## Mus musculus Kctd17 (Potassium channel tetramerisation domain containing 17) [E0CYQ0]

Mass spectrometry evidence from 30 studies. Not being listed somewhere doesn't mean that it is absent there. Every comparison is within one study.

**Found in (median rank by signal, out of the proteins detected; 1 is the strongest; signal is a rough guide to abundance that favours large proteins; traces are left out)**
- cultured microglia [rank 1900 of 7000 (1 study)]
- Hepa 1-6 cells [rank 2800 of 4500 (1 study)]
- skin fibroblasts [rank 3100 of 5400 (1 study)]
- bEnd.3 cells [rank 3200 of 5600 (1 study)]
- hepatoma cells [rank 4400 of 8600 (1 study)]
- small intestine [rank 3500 of 5200 (1 study)]
- cerebral cortex [rank 4400 of 7900 (2 studies, 3200 to 5700)]
- podocytes [rank 4400 of 7400 (1 study)]
- brain [rank 4300 of 6700 (3 studies, 1000 to 6400)]
- spinal cord stem cell cultures [rank 4800 of 7700 (1 study)]
- ML-1 cells [rank 4700 of 7100 (1 study)]
- cortex [rank 4600 of 6700 (1 study)]
- fibroblasts [rank 5100 of 7900 (1 study)]
- thalamus [rank 5500 of 8800 (1 study)]

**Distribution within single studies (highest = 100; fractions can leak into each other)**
- cultured microglia 100
- liver 100, small intestine 72, kidney 51, gonadal adipose tissue 30, down to lung 13

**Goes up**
- trametinib plus nintedanib (7 days) vs untreated [secreted proteins in concentrated culture supernatant of mouse 9091 pancreatic cancer cells]: quantified only in 9091 day 7 (n=3)
- CD3/CD28 activation for 48 h vs non-stimulated, empty vector [primary CD4+ T cells from mice transduced with an empty vector]: 1.6× (n=4)
- CD3/CD28 stimulation for 48 h vs not stimulated, Foxk1 knockout [CD8+ T cells from wild-type mice]: quantified only in KO 48 h (n=4)
- day 3 vs day 0 of reprogramming, CYLD-deficient [mouse embryonic fibroblasts and early iPSC colonies during reprogramming with Yamanaka factors]: 1.6× (n=3)
- CDAHFD vs regular chow [liver of mice]: 1.7× (n=6)

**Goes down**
- Zbed6 knockout vs wild type [C2C12 mouse myoblast cells]: 1.7×
- Usp30 knockout vs wild type, IL-2 maintained [in vitro activated cytotoxic T lymphocytes from mouse, maintained in IL-2]: 1.7× (n=4)
- Usp30 knockout vs wild type, both restimulated with anti-CD3 for 4.5 h plus cycloheximide [in vitro activated cytotoxic T lymphocytes from mouse, maintained in IL-2]: 1.9× (n=4)
- Elp3 knockout vs control, both with 50 nM rapamycin [mouse EPP2 pancreatic cancer cells with doxycycline-induced Cas9]: 1.6× (n=5)
- 120 h vs 0 h [mouse embryonic stem cell-derived gastruloids]: 2.4× (n=3)
- 4 weeks vs 1 week of age [kidney of C57BL/6J mice]: 1.9× (n=10)
- 8 weeks vs 4 weeks of age [spleen of C57BL/6J mice]: 1.8× (n=10)

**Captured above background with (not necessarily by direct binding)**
- wild-type bait pull-down vs control pull-down [affinity pull-downs from cultured mouse cells]: quantified only in wild-type bait (n=3)
- PSD95-TurboID in stratum radiatum vs control TurboID [biotinylated proteins captured from hippocampal CA1 of mice]: quantified only in Stratum radiatum (n=4)

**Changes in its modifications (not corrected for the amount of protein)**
- S198 phosphorylation (E0CYQ0): HBSS starvation (1 h) vs fed DMEM, in ULK1-re-expressing cells [ULK1/ULK2 double knockout mouse embryonic fibroblasts]: 2× higher (n=5)
- S212 phosphorylation (E0CYQ0): HBSS starvation (1 h) vs fed DMEM, in ULK1-re-expressing cells [ULK1/ULK2 double knockout mouse embryonic fibroblasts]: 2.4× higher (n=5)